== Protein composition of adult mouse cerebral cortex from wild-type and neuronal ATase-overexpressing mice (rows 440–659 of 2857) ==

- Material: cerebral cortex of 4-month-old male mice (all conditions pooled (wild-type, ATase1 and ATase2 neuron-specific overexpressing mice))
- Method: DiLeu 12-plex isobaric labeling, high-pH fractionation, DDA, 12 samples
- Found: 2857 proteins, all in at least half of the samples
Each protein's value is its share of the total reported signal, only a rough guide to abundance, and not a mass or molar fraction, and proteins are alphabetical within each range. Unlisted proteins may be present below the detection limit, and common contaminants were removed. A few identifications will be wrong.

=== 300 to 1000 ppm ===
Alanine--tRNA ligase, cytoplasmic (Aars1); Abl interactor 1 (Abi1); Abl interactor 2 (Abi2); Actin-binding LIM protein 1 (Ablim1); 3-ketoacyl-CoA thiolase, mitochondrial (Acaa2); Aggrecan core protein (Acan); Acetyl-CoA acetyltransferase, mitochondrial (Acat1); Acyl-coenzyme A thioesterase 9, mitochondrial (Acot9); Actin-related protein 2 (Actr2); Adenosylhomocysteinase (Ahcy); Apical junction component 1 homolog (Ajm1); Ankyrin repeat and sterile alpha motif domain-containing protein 1B (Anks1b); ADP-ribosylation factor 1 (Arf1/Arf3/Arf2); Rho GTPase-activating protein 23 (Arhgap23); Rho GTPase-activating protein 32 (Arhgap32); Rho GTPase-activating protein 35 (Arhgap35); Rho guanine nucleotide exchange factor 2 (Arhgef2); Argininosuccinate synthase (Ass1); Caytaxin (Atcay); Autophagy-related protein 2 homolog B (Atg2b); ATP synthase peripheral stalk subunit b, mitochondrial (Atp5pb); V-type proton ATPase subunit C 1 (Atp6v1c1); Methylglutaconyl-CoA hydratase, mitochondrial (Auh); BAR/IMD domain-containing adapter protein 2 (Baiap2); Serine/threonine-protein kinase BRSK1 (Brsk1); Cell adhesion molecule 4 (Cadm4); Calcium/calmodulin-dependent protein kinase type II subunit delta (Camk2d).
Calcium/calmodulin-dependent protein kinase kinase 2 (Camkk2); CaM kinase-like vesicle-associated protein (Camkv); T-complex protein 1 subunit gamma (Cct3); T-complex protein 1 subunit zeta (Cct6a); T-complex protein 1 subunit eta (Cct7); T-complex protein 1 subunit theta (Cct8); Cell division control protein 42 homolog (Cdc42); Cyclin-dependent kinase-like 5 (Cdkl5); Centrosomal protein of 170 kDa (Cep170); Centrosomal protein of 170 kDa protein B (Cep170b); MICOS complex subunit Mic19 (Chchd3); CDGSH iron-sulfur domain-containing protein 1 (Cisd1); CAP-Gly domain-containing linker protein 1 (Clip1); Clathrin light chain B (Cltb); Connector enhancer of kinase suppressor of ras 2 (Cnksr2); Coatomer subunit alpha (Copa); COP9 signalosome complex subunit 2 (Cops2); Coronin-1C (Coro1c); Adapter molecule crk (Crk); Ketimine reductase mu-crystallin (Crym); Casein kinase II subunit alpha' (Csnk2a2); Chondroitin sulfate proteoglycan 5 (Cspg5); Cysteine and glycine-rich protein 1 (Csrp1); Catenin delta-1 (Ctnnd1); Cytochrome b5 (Cyb5a); Cytochrome b5 type B (Cyb5b); NADH-cytochrome b5 reductase 3 (Cyb5r3).
Drebrin-like protein (Dbnl); ATP-dependent RNA helicase DDX1 (Ddx1); Spliceosome RNA helicase Ddx39b (Ddx39b/Ddx39a); Disks large homolog 1 (Dlg1); Disks large-associated protein 2 (Dlgap2); Disks large-associated protein 3 (Dlgap3); Dynein light chain 2, cytoplasmic (Dynll2/Dynll1); Enoyl-CoA hydratase, mitochondrial (Echs1); Early endosome antigen 1 (Eea1); Protein EFR3 homolog B (Efr3b); EH domain-containing protein 3 (Ehd3); Eukaryotic translation initiation factor 3 subunit C (Eif3c); EPM2A-interacting protein 1 (Epm2aip1); Electron transfer flavoprotein subunit alpha, mitochondrial (Etfa); Exocyst complex component 7 (Exoc7); F-box only protein 41 (Fbxo41); Four and a half LIM domains protein 1 (Fhl1); Peptidyl-prolyl cis-trans isomerase FKBP1A (Fkbp1a); Glucose-6-phosphate 1-dehydrogenase X (G6pdx/G6pd2); Gamma-aminobutyric acid receptor subunit gamma-2 (Gabrg2); Glutamate decarboxylase 2 (Gad2); Glutaminase kidney isoform, mitochondrial (Gls); Guanine nucleotide-binding protein G(s) subunit alpha isoforms short (Gnas); Guanine nucleotide-binding protein G(z) subunit alpha (Gnaz); Guanine nucleotide-binding protein subunit beta-5 (Gnb5); Guanine nucleotide-binding protein G(I)/G(S)/G(O) subunit gamma-12 (Gng12); Glyoxylate reductase/hydroxypyruvate reductase (Grhpr).
Glutamate receptor ionotropic, NMDA 2B (Grin2b); Metabotropic glutamate receptor 5 (Grm5); Gelsolin (Gsn); Glutathione S-transferase A4 (Gsta4); Histone H2A.J (H2aj/H2ac20/Hist2h2aa1/…); Trifunctional enzyme subunit alpha, mitochondrial (Hadha); Hepatic and glial cell adhesion molecule (Hepacam); Beta-hexosaminidase subunit beta (Hexb); Adenosine 5'-monophosphoramidase HINT1 (Hint1); Heterogeneous nuclear ribonucleoprotein U (Hnrnpu); Heterogeneous nuclear ribonucleoprotein U-like protein 2 (Hnrnpul2); Hypoxanthine-guanine phosphoribosyltransferase (Hprt1); Endoplasmic reticulum chaperone BiP (Hspa5); Huntingtin (Htt); E3 ubiquitin-protein ligase HUWE1 (Huwe1); Isocitrate dehydrogenase [NADP], mitochondrial (Idh2); Inositol polyphosphate-4-phosphatase type I A (Inpp4a); Intersectin-1 (Itsn1); BTB/POZ domain-containing protein KCTD16 (Kctd16); Far upstream element-binding protein 2 (Khsrp); Kinesin-like protein KIF2A (Kif2a); Kinesin heavy chain isoform 5C (Kif5c); Glutathione S-transferase LANCL1 (Lancl1); LIM and SH3 domain protein 1 (Lasp1); Galectin-1 (Lgals1); Leucine-rich repeat and immunoglobulin-like domain-containing nogo receptor-interacting protein 1 (Lingo1); Lamin-B1 (Lmnb1).
Lamin-B2 (Lmnb2); Leucine-rich repeat-containing protein 7 (Lrrc7); Limbic system-associated membrane protein (Lsamp); Myelin-associated glycoprotein (Mag); MAP7 domain-containing protein 1 (Map7d1); Methylcrotonoyl-CoA carboxylase beta chain, mitochondrial (Mccc2); Mitofusin-2 (Mfn2); Macrophage migration inhibitory factor (Mif); Serine/threonine-protein kinase mTOR (Mtor); Myelin expression factor 2 (Myef2); ATP-dependent (S)-NAD(P)H-hydrate dehydratase (Naxd); NCK-interacting protein with SH3 domain (Nckipsd); Protein NDRG2 (Ndrg2); NADH dehydrogenase [ubiquinone] 1 alpha subcomplex subunit 10, mitochondrial (Ndufa10); NADH dehydrogenase [ubiquinone] 1 alpha subcomplex subunit 13 (Ndufa13); NADH dehydrogenase [ubiquinone] 1 alpha subcomplex subunit 8 (Ndufa8); NADH dehydrogenase [ubiquinone] 1 beta subcomplex subunit 6 (Ndufb6); NADH dehydrogenase [ubiquinone] iron-sulfur protein 6, mitochondrial (Ndufs6); LIM zinc-binding domain-containing Nebulette (Nebl); Na(+)/H(+) exchange regulatory cofactor NHE-RF1 (Nherf1); Protein NipSnap homolog 2 (Nipsnap2); Neurexin-3 (Nrxn3); NSFL1 cofactor p47 (Nsfl1c); Ornithine aminotransferase, mitochondrial (Oat); 5-oxoprolinase (Oplah); Polyadenylate-binding protein 1 (Pabpc1); Platelet-activating factor acetylhydrolase IB subunit beta (Pafah1b1).
Protein PALS2 (Pals2); Propionyl-CoA carboxylase alpha chain, mitochondrial (Pcca); Programmed cell death 6-interacting protein (Pdcd6ip); Phosphatidylethanolamine-binding protein 1 (Pebp1); ATP-dependent 6-phosphofructokinase, liver type (Pfkl); Phosphoglucomutase-1 (Pgm1); Membrane-associated progesterone receptor component 1 (Pgrmc1); Prohibitin-2 (Phb2); Phosphatidylinositol 4-phosphate 5-kinase type-1 gamma (Pip5k1c); Phosphatidylinositol transfer protein alpha isoform (Pitpna); 1-phosphatidylinositol 4,5-bisphosphate phosphodiesterase eta-2 (Plch2); Plexin-A1 (Plxna1); Plexin-A4 (Plxna4); Protein phosphatase 1A (Ppm1a); Protein phosphatase 1E (Ppm1e); Serine/threonine-protein phosphatase 2B catalytic subunit beta isoform (Ppp3cb); cAMP-dependent protein kinase type II-beta regulatory subunit (Prkar2b); Protein kinase C delta type (Prkcd); Protein kinase C epsilon type (Prkce); Pre-mRNA-processing-splicing factor 8 (Prpf8); Ribose-phosphate pyrophosphokinase 1 (Prps1/Prps2); Proteasome subunit alpha type-6 (Psma6); Proteasome subunit beta type-6 (Psmb6); 26S proteasome regulatory subunit 4 (Psmc1); Tyrosine-protein phosphatase non-receptor type 11 (Ptpn11); Dihydropteridine reductase (Qdpr); Ras-related protein Rab-10 (Rab10).
Ras-related protein Rab-5B (Rab5b); Ras-related protein Rab-6A (Rab6a); Ras-related C3 botulinum toxin substrate 1 (Rac1/Rac3/Rac2); GTP-binding nuclear protein Ran (Ran); Rap1 GTPase-activating protein 1 (Rap1gap); Rap guanine nucleotide exchange factor 2 (Rapgef2); Rap guanine nucleotide exchange factor 4 (Rapgef4); RasGAP-activating-like protein 1 (Rasal1); RNA-binding protein 14 (Rbm14); RAB11-binding protein RELCH (Relch); Regulating synaptic membrane exocytosis protein 1 (Rims1); Large ribosomal subunit protein uL3 (Rpl3); Large ribosomal subunit protein eL6 (Rpl6); Large ribosomal subunit protein eL8 (Rpl7a); Ubiquitin-ribosomal protein eS31 fusion protein (Rps27a/Uba52/Ubb/…); Small ribosomal subunit protein uS7 (Rps5); Small ribosomal subunit protein eS8 (Rps8); RNA-splicing ligase RtcB homolog (Rtcb); Scaffold attachment factor B1 (Safb); Serine--tRNA ligase, cytoplasmic (Sars1); Protein transport protein Sec31A (Sec31a); Septin-11 (Septin11); Endophilin-A1 (Sh3gl2); Protein shisa-7 (Shisa7); Mitochondrial glutamate carrier 1 (Slc25a22); Solute carrier family 25 member 3 (Slc25a3); Sodium- and chloride-dependent GABA transporter 1 (Slc6a1).
SRA stem-loop-interacting RNA-binding protein, mitochondrial (Slirp); Staphylococcal nuclease domain-containing protein 1 (Snd1); U1 small nuclear ribonucleoprotein 70 kDa (Snrnp70); Sorting nexin-6 (Snx6); SPARC-like protein 1 (Sparcl1); Serine/arginine-rich splicing factor 1 (Srsf1); Serine/arginine-rich splicing factor 7 (Srsf7); Hsc70-interacting protein (St13); Syntaxin-12 (Stx12); Succinate--CoA ligase [ADP-forming] subunit beta, mitochondrial (Sucla2); Succinate--CoA ligase [ADP/GDP-forming] subunit alpha, mitochondrial (Suclg1); Synaptogyrin-3 (Syngr3); Protein TANC2 (Tanc2); Transcription elongation factor A protein-like 5 (Tceal5/Tceal3); T-complex protein 1 subunit alpha (Tcp1); Very-long-chain enoyl-CoA reductase (Tecr); Tight junction protein 1 (Tjp1); Tropomyosin alpha-1 chain (Tpm1); Thiosulfate sulfurtransferase (Tst); UBX domain-containing protein 6 (Ubxn6); Cytochrome b-c1 complex subunit 8 (Uqcrq); Vesicle-associated membrane protein-associated protein A (Vapa); Valine--tRNA ligase (Vars1); Versican core protein (Vcan); Vinculin (Vcl); Non-selective voltage-gated ion channel VDAC3 (Vdac3); Visinin-like protein 1 (Vsnl1).
Actin-binding protein WASF1 (Wasf1); WD repeat-containing protein 37 (Wdr37); WD repeat-containing protein 47 (Wdr47); 14-3-3 protein theta (Ywhaq).